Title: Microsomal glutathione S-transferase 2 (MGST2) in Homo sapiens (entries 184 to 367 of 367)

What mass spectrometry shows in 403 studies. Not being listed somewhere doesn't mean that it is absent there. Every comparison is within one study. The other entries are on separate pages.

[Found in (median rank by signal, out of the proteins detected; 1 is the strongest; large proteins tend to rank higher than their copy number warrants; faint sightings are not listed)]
* pancreatic cancer cell lines [rank 1900 of 3500 (1 study)]
* CD34+ bone marrow cells [rank 2100 of 4100 (1 study)]
* umbilical vein endothelial cells [rank 2500 of 5900 (2 studies, 2400 to 2700)]
* occipital artery [rank 2100 of 4200 (1 study)]
* BT-474 cells [rank 2900 of 8000 (2 studies, 2400 to 3500)]
* placenta barrier model [rank 2800 of 7000 (1 study)]
* astrocytes [rank 2300 of 4800 (2 studies, 1900 to 2800)]
* medulla oblongata [rank 1800 of 2900 (1 study)]
* AsPC-1 cells [rank 2200 of 4000 (3 studies, 1700 to 4100)]
* iPSC-derived neurons [rank 3100 of 8100 (3 studies, 2600 to 4700)]
* dermal fibroblasts [rank 3000 of 7500 (2 studies, 1200 to 4900)]
* Huh7 cells (Homo sapiens with Severe acute respiratory syndrome coronavirus 2) [rank 3000 of 7600 (1 study)]
* peripheral blood AML blasts [rank 2600 of 5500 (1 study)]
* astrocytes (Homo sapiens with Severe acute respiratory syndrome coronavirus 2) [rank 2700 of 5600 (1 study)]
* astrocytes (Homo sapiens with Human immunodeficiency virus 1 with Severe acute respiratory syndrome coronavirus 2) [rank 2700 of 5600 (1 study)]
* ML-2 cells [rank 2700 of 5800 (1 study)]
* DLD-1 cells [rank 3400 of 8900 (3 studies, 1000 to 4000)]
* keratinocytes [rank 2400 of 4300 (1 study)]
* SH-SY5Y cells [rank 3100 of 7100 (5 studies, 480 to 4700)]
* Merkel cell carcinoma xenograft tumor (Homo sapiens with Mus musculus) [rank 3800 of 11000 (1 study)]
* Huh7 cells (Homo sapiens with MERS coronavirus) [rank 3000 of 6900 (1 study)]
* colorectal cancer organoids [rank 3000 of 6200 (3 studies, 1800 to 4100)]
* KG-1a cells [rank 3000 of 6000 (1 study)]
* induced pluripotent stem cells [rank 3400 of 8000 (5 studies, 3100 to 5000)]
* cerebellum [rank 2400 of 3900 (1 study)]
* OE33 cells [rank 2900 of 5500 (1 study)]
* NCI-H292 cells [rank 3000 of 6000 (1 study)]
* cultured adipocytes [rank 3100 of 6000 (1 study)]
* Huh7 cells (Homo sapiens with SARS coronavirus) [rank 3200 of 6500 (1 study)]
* SU.86.86 cells [rank 3600 of 7900 (1 study)]
* ABC-1 cells [rank 2300 of 3300 (1 study)]
* pancreatic stroma [rank 3000 of 5300 (1 study)]
* MIA PaCa-2 cells [rank 3700 of 7700 (2 studies, 3400 to 4000)]
* A2780 cells [rank 3000 of 4900 (1 study)]
* cultured cancer cells [rank 4000 of 8300 (1 study)]
* RS4;11 cells [rank 3400 of 5800 (1 study)]
* OCI-AML5 cells [rank 3400 of 5900 (1 study)]
* T-REx-293 cells [rank 3200 of 5200 (1 study)]
* proximal tubular epithelial cells [rank 3600 of 6400 (1 study)]
* RKO cells [rank 3800 of 7300 (3 studies, 3100 to 4300)]
* OCI-AML2 cells [rank 3500 of 6100 (1 study)]
* right atrium [rank 3300 of 5200 (1 study)]
* A549 cells (Homo sapiens with Influenza A virus) [rank 3900 of 7300 (2 studies, 3900 to 4000)]
* U-937 cells [rank 3600 of 6100 (2 studies, 3400 to 3900)]
* 293T cells [rank 4100 of 7600 (1 study)]
* SIG-M5 cells [rank 3600 of 5800 (1 study)]
* 293T cells (Homo sapiens with Severe acute respiratory syndrome coronavirus 2) [rank 4100 of 7600 (1 study)]
* U1 cells (Homo sapiens with Human immunodeficiency virus 1) [rank 3800 of 6400 (1 study)]
* KYSE-270 cells [rank 4400 of 8300 (1 study)]
* VL-17A cells [rank 3800 of 6100 (1 study)]
* hESC-derived organoids [rank 4200 of 7200 (1 study)]
* Kasumi-1 cells [rank 3800 of 5900 (1 study)]
* A549-ACE2 cells [rank 3600 of 5100 (1 study)]
* pericytes [rank 4100 of 6500 (1 study)]
* A549 cells (Homo sapiens with Human adenovirus C serotype 5) [rank 3900 of 5600 (1 study)]
* HEL92.1.7 cells [rank 3900 of 5800 (1 study)]
* GP2d cells [rank 4100 of 6200 (1 study)]
* Mono-Mac-6 cells [rank 4200 of 6000 (1 study)]
* Ishikawa cells [rank 4400 of 6800 (1 study)]
* SW620 cells [rank 5500 of 7900 (1 study)]
* SK-MEL-28 cells [rank 7500 of 11000 (1 study)]

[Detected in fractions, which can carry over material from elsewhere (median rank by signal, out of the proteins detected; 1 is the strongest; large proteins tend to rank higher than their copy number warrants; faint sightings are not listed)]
* A549 cells, early endosomes (Homo sapiens with Influenza A virus) [rank 50 of 7400 (1 study)]
* A549 cells, late endosomes (Homo sapiens with Influenza A virus) [rank 110 of 7200 (1 study)]
* Kelly cells, plasma membrane [rank 170 of 3400 (1 study)]
* P493-6 cells, membranes [rank 160 of 2700 (1 study)]
* NLF cells, plasma membrane [rank 200 of 4300 (1 study)]
* SK-N-AS cells, plasma membrane [rank 220 of 4400 (1 study)]
* umbilical vein endothelial cells, mitochondria [rank 220 of 2900 (1 study)]
* K562 cells, mitochondria insoluble fraction [rank 220 of 2700 (1 study)]
* liver, RIPA-soluble fraction [rank 200 of 2200 (1 study)]
* liver, microsomes [rank 290 of 3800 (1 study)]
* neuroblastoma xenograft, plasma membrane [rank 360 of 4300 (1 study)]
* umbilical vein endothelial cells, mitochondria (Homo sapiens with Acinetobacter baumannii) [rank 310 of 2600 (1 study)]
* SK-N-BE(2)-C cells, plasma membrane [rank 420 of 4900 (1 study)]
* blood plasma, extracellular vesicles [rank 340 of 2700 (2 studies, 240 to 450)]
* virions (Zaire ebolavirus with Homo sapiens) [rank 420 of 3300 (1 study)]
* lung, extracellular vesicles [rank 340 of 1800 (1 study)]
* THP-1 macrophages, lipid droplets [rank 330 of 1600 (1 study)]
* Caco-2 cells, membranes [rank 450 of 2600 (1 study)]
* NBL-S cells, plasma membrane [rank 770 of 4800 (1 study)]
* HEK293T cells, mitochondria [rank 630 of 2900 (1 study)]
* SH-SY5Y cells, plasma membrane [rank 810 of 4600 (1 study)]
* liver, low-speed pellet [rank 730 of 3600 (1 study)]
* K562 cells, mitochondria soluble fraction [rank 600 of 2200 (1 study)]
* U2OS cells, chromatin [rank 730 of 3100 (1 study)]
* cerebral cortex, microvessels [rank 1200 of 6100 (1 study)]
* U2OS cells, mitochondria-enriched membranes [rank 1100 of 3900 (1 study)]

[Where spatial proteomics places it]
* endoplasmic reticulum [MRC-5 cells, fibroblasts, HEK293 cells]
* endoplasmic reticulum, including peroxisome [U251 cells]
* endoplasmic reticulum/sarcoplasmic reticulum [iPSC-CMs]

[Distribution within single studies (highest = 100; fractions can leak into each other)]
* prostate cancer cell lines 100, upper aerodigestive tract cancer cell lines 37, thyroid cancer cells 28, esophagus cancer cell lines 27, down to pleura cancer cell lines 15
* HBMEC/ciB cells crude membranes 100, HBMEC/ciB cells plasma membrane 96, hCMEC/D3 cells crude membranes 44, hCMEC/D3 cells plasma membrane 42
* HCC1937 cells 100, HCC70 cells 86, HCC1954 cells 58, LCC2 cells 57, down to BT-549 cells 26
* hepatocytes 100, Kupffer cells 32, liver sinusoidal endothelial cells 10, hepatic stellate cells 5
* HL-60 cells 100, ME-1 cells 90, MOLM-13 cells 45, ML-2 cells 43, down to Kasumi-1 cells 20
* Kasumi-10 cells 100, TMD5 cells 94, MHH-CALL-2 cells 81, NALM-16 cells 78, down to MOLT-3 cells 19
* TT cells 100, SU.86.86 cells 22, KYSE-270 cells 10
* Caco-2 cells membranes 100, SK-BR-3 cells membranes 39, PNT2 cells membranes 27
* HUVEC 100, iPSC-derived endothelial cells 42, induced pluripotent stem cells 7
* CAL-33 cells 100, HEK293T cells 57, SK-N-AS cells 33
* stromal vascular fraction 100, white adipose tissue 49, adipocytes 38
* HepG2 cells 100, HuH-6 cells 71, PLC/PRF/5 cells 68, Huh7 cells 57, down to HLF cells 1
* HepG2 cells 100, LNCaP cells 45, A549 cells 15, U2OS cells 5, down to RKO cells 3
* HepG2 cells 100, Huh-6 cells 71, PLC/PRF/5 cells 68, Huh7 cells 57, down to HLF cells 1
* KURAMOCHI cells 100, NIH:OVCAR-3 cells 91, CaOV3 cells 81, IGROV1 cells 43, down to ES-2 cells 4
* fractions of MDA-MB-231 cells: large extracellular vesicles 100, motile vesicles 88, blebbisomes 64, small extracellular vesicles 16

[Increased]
* human A549 lung carcinoma cells | cisplatin vs dimethylformamide vehicle | 1.8-fold (n=5)
* human ASC/TERT1 adipose-derived mesenchymal stem cells carrying an empty vector | osteogenic induction for 14 days vs growth medium (day 0), mock control cells | quantified only in mock day 14 (n=3)
* primary B cells isolated from human peripheral blood and cultured | EBV infection (4 days) vs uninfected | 3.7-fold (n=3)
* primary B cells isolated from human peripheral blood and cultured | EBV infection (7 days) vs uninfected | 6.3-fold (n=3)
* primary B cells isolated from human peripheral blood and cultured | EBV infection (14 days) vs uninfected | 5.2-fold (n=3)
* primary B cells isolated from human peripheral blood and cultured | EBV infection (28 days) vs uninfected | 6.6-fold (n=3)
* human HEK293T cells | chronic heat stress 39 °C for 4 days vs 37 °C, wild type | 2.1-fold (n=3)
* human HEK293T cells | MG132 vs DMSO in complete medium | 2.5-fold (n=4)
* human HEK293T cells | MG132 vs DMSO in cysteine-free medium | quantified only in MG132 cys-free (n=4)
* lysosomes purified from human HEK293T cells | LYSET knockout vs wild type | 6.9-fold (n=3)
* human HT29 colorectal cancer cells | PHD2 and GSTP1 double knockout vs control | 1.7-fold (n=3)
* proliferative early-passage human IMR90 lung fibroblasts | Inflachromene (5 days) vs untreated | 3.6-fold (n=3)
* proliferative early-passage human IMR90 lung fibroblasts | DMAG-17 (3 days) vs untreated | 1.9-fold (n=3)
* proliferative early-passage human IMR90 lung fibroblasts | hydrogen peroxide (2 h, lysed 24 h later) vs untreated | 1.7-fold (n=3)
* day-12 induced neurons derived from human H9 embryonic stem cells | ATG12 knockout vs wild type | 1.3-fold (n=3)
* human iPSC-derived endothelial cells vs human induced pluripotent stem cells | iPSC-derived endothelial cells (day 21) vs undifferentiated iPSCs | 5.9-fold (n=3)
* human induced pluripotent stem cells differentiated into keratinocytes in culture | day 17 of differentiation vs day 0 | 2.5-fold (n=5)
* human KOLF2.1J iPSCs differentiated into neurons in culture | day 7 of neuronal differentiation vs undifferentiated iPSCs | 1.5-fold (n=5)
* human Ff-I01 iPSCs differentiated into hepatocyte-like cells in 2D culture | day 4 of differentiation vs day 0 iPSCs | 6.1-fold (n=2)
* human Ff-I01 iPSCs differentiated into hepatocyte-like cells in 2D culture | day 7 of differentiation vs day 0 iPSCs | 9-fold (n=3)
* human Ff-I01 iPSCs differentiated into hepatocyte-like cells in 2D culture | day 9 of differentiation vs day 0 iPSCs | 8.3-fold (n=3)
* human Ff-I01 iPSCs differentiated into hepatocyte-like cells in 2D culture | day 11 of differentiation vs day 0 iPSCs | 7.4-fold (n=3); this study has 3 more such comparisons
* human jejunal enteroids derived from adult stem cells | basal-out suspension culture vs Matrigel culture, both in differentiation medium for 6 days | 1.5-fold (n=4)
* lysosomes isolated by Lyso-IP from human K562 CRISPRi cells (total lysosomal extract) | ATP6V1E1 knockdown vs non-targeting control | 2.1-fold (n=3)
* human K562 cells stably transduced with a lentiviral vector | LIN28A overexpression vs empty vector | 1.3-fold (n=3)
* fresh-frozen tumour tissue from patients with liver or bile duct cancers | hepatocellular carcinoma vs intrahepatic cholangiocarcinoma on normal liver | 2.6-fold (n=6)
* membrane proteins from human lung adenocarcinoma cell lines | CL1-5 cell line vs CL1-0 cell line | quantified only in CL1-5 (n=3)
* human MCF-7 breast cancer cells FACS-sorted from 3D spheroids | co-culture with neural progenitor cells vs spheroids alone | 1.7-fold (n=4)
* human MCF7 breast cancer cells | long-term estrogen-deprived (LTED) vs parental, both serum-starved and unstimulated | 1.5-fold (n=3)
* human pancreatic ductal adenocarcinoma cells | JWJ-01-306 (3 days) vs DMSO | 1.7-fold (n=3)
* pancreatic cells differentiated in vitro from human embryonic stem cell line HUES8 | day 59 duct-like organoids vs day 13 pancreatic progenitors | 1.6-fold (n=3)
* bioprinted 3D vascularized placenta barrier tissue models made from primary human trophoblasts and stroma cells | late-stage vs early-stage model | 2-fold (n=3)
* human ReNcell neural stem cells differentiated into neurons | day 18 vs day 0 of neuronal induction, 3D culture | 1.3-fold (n=2)
* in vitro differentiated human SGBS adipocytes | 10 µM TBBPA vs DMSO (8 days) | 1.8-fold (n=4)
* human SH-SY5Y neuroblastoma cells | FT671 vs DMSO, undifferentiated | 2.9-fold (n=3)
* human SH-SY5Y neuroblastoma cells | retinoic acid then retinoic acid plus TPA in 10% FBS for 6 days vs undifferentiated | 2.3-fold (n=3)
* human SH-SY5Y neuroblastoma cells | retinoic acid in 3% FBS for 6 days vs undifferentiated | 3.6-fold (n=3)
* skin tape strips from adults with moderate-to-severe atopic dermatitis, abrocitinib arm | abrocitinib 4 weeks vs before treatment, lesional skin | 2.8-fold (n=11)
* trophoblast organoids derived from human trophoblast stem cells | BAP1 overexpression vs control | 1.7-fold (n=3)
* human U1 promonocytic cells latently infected with HIV-1 | DON plus prostratin vs untreated | 1.3-fold (n=3)
* human U937 promonocytic cells | DON vs untreated | 1.3-fold (n=3)
* human U937 promonocytic cells | DON plus prostratin vs untreated | 1.4-fold (n=3)
* tissue-engineered human veins | reconditioning with whole blood vs decellularized | 4.3-fold (n=15)

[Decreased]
* human 22Rv1 prostate cancer cells vs human RWPE-1 benign prostate epithelial cells | 22Rv1 prostate cancer cells vs benign RWPE-1 cells, both in MEM | 1.7-fold (n=3)
* human A375 melanoma cells | gemcitabine (20 nM, 24 h) vs untreated | 1.7-fold (n=3)
* laser-microdissected epithelial cells from human fallopian tube lesions and high-grade serous carcinoma | invasive carcinoma vs FOXJ1-negative epithelium | 2.3-fold (n=6)
* human HCC827 lung adenocarcinoma cells | gefitinib-resistant HCC827/GR vs parental HCC827 | 1.5-fold (n=3)
* human HEK293T cells | TIMMDC1 knockout vs wild type | 1.9-fold (n=3)
* human induced pluripotent stem cells differentiated into keratinocytes in culture | passage 0 vs day 17 of differentiation | 2.2-fold (n=5)
* liver tissue from patients with hepatocellular carcinoma | hepatocellular carcinoma tumor vs adjacent non-tumor tissue | 2.1-fold (n=124)
* liver tissue of hepatocellular carcinoma patients | hepatocellular carcinoma tumor vs matched adjacent non-tumor tissue | 1.8-fold (n=8)
* formalin-fixed paraffin-embedded liver tissue from patients with hepatocellular carcinoma | lymphocyte-rich hepatocellular carcinoma vs adjacent normal tissue | 2.3-fold (n=13)
* human LUHMES cells differentiated towards neurons in culture | day 15 of differentiation vs day 0, wild type | 1.7-fold (n=3)
* human SH-SY5Y neuroblastoma cells | differentiated vs undifferentiated, wild type | 1.5-fold (n=3)
* human SW620 colorectal adenocarcinoma cells vs human SW480 colorectal adenocarcinoma cells | SW620 vs SW480 cells | 5-fold (n=3)

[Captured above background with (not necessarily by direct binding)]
* biotin-azide Neutravidin pull-downs of photo-crosslinked probe-labelled proteins from human SJSA-1 cells | OB-b3 probe (1 µM) vs null probe (20 µM) | quantified only in OB-b3 probe (n=4)
* biotin-azide Neutravidin pull-downs of photo-crosslinked probe-labelled proteins from human SJSA-1 cells | PP-2 probe (5 µM) vs null probe (20 µM) | quantified only in PP-2 probe (n=4)
* streptavidin-type (NeutrAvidin) enrichment of probe-labelled proteins from human SJSA-1 cells | OB-b3 probe vs parent compound OB-b alone | quantified only in probe (n=4)
* biotin-neutravidin enrichments of photo-crosslinked, clicked proteins from human SJSA-1 osteosarcoma cells | probe PP-2 vs parent compound without probe | quantified only in probe (n=4)

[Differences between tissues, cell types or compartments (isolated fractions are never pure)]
* Homo sapiens | primary adipocytes vs stromal vascular fraction | 2.6-fold lower (n=7)
* Homo sapiens | blood outgrowth endothelial cells vs umbilical vein endothelial cells, both untreated | 1.8-fold higher (n=3)
* extracellular vesicles isolated by density gradient from postmortem brain tissue of individuals with Alzheimer's disease | density fraction 7 (mitochondria-enriched EVs) vs fraction 4 (endo-lysosomal-enriched EVs) | 2-fold higher (n=8)
* Homo sapiens CD4+ T cells | membrane/organelle fraction vs cytosol, resting cells | 5-fold higher (n=3)
* cortical brain tissue of healthy adult humans | isolated cerebral vessels vs bulk cortical tissue | 16-fold higher (n=4)
* laser-capture microdissected formalin-fixed lung tissue from humans | fibroblastic foci vs IPF alveoli | 3-fold lower (n=12)
* Homo sapiens plasma membrane | HBMEC/ciB vs hCMEC/D3 plasma membrane | 2.3-fold higher (n=3)
* Homo sapiens | hepatic stellate cells vs hepatocytes | 21-fold lower (n=3)
* Homo sapiens | HepG2 cells vs PH5CH hepatocytes | 4.9-fold higher (n=3)
* Homo sapiens | HLE cells vs PH5CH hepatocytes | 18-fold lower (n=3)
* Homo sapiens | HUVECs vs iPSCs | 12-fold higher (n=3)
* Homo sapiens | KURAMOCHI vs OVSAHO cells | 2.6-fold higher (n=6)
* Homo sapiens | liver sinusoidal endothelial cells vs hepatocytes | 11-fold lower (n=3)
* extracellular vesicles from human MDA-MB-231 breast cancer cells | MoVes vs small EVs | 5.7-fold higher (n=3)
* human neural stem cells | nucleus vs cytosol | 1.6-fold higher (n=4)
* Homo sapiens | islets vs exocrine tissue, non-pregnant | 1.7-fold lower (n=6)
* Homo sapiens | stroma vs tumor epithelium | 4.4-fold lower (n=15)
* Homo sapiens | PC3 vs 22RV1 cells, both vehicle controls in full medium | 4.4-fold lower (n=2)
* Homo sapiens | whole adipose tissue vs stromal vascular fraction | 2-fold lower (n=7)